== Serum lipids in male C57BL/6J mice switched from a high-fat to a low-fat diet ==

Male C57BL/6J mice were fed a high-fat diet (60% of calories from fat) for nine weeks. Half were then switched to a low-fat diet to model weight loss, while the rest stayed on the high-fat diet. Serum lipids were profiled by reversed-phase liquid chromatography with positive-mode electrospray and time-of-flight mass spectrometry, and eight lipid species were tested.

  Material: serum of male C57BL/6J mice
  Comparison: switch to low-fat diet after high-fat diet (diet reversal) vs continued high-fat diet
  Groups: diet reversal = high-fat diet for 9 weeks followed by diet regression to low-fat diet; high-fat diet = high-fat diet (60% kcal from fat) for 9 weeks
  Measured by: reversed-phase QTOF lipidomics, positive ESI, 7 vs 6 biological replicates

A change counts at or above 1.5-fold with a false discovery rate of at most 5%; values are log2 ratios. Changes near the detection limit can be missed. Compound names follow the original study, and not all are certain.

Of 8 compounds compared, 1 was higher and none lower in “diet reversal” than in “high-fat diet”.

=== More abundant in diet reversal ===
  PC 16:0_16:1	+2.1, 7/7 agree

Returning to a low-fat diet raises phosphatidylcholine 16:0_16:1 to about the level seen in mice kept on a low-fat diet throughout. This suggests that the drop in this palmitoleate-containing lipid under high-fat feeding reverses with the diet. Palmitoleate comes mainly from de novo lipogenesis and SCD1 desaturation, which a low-fat, carbohydrate-rich diet favours.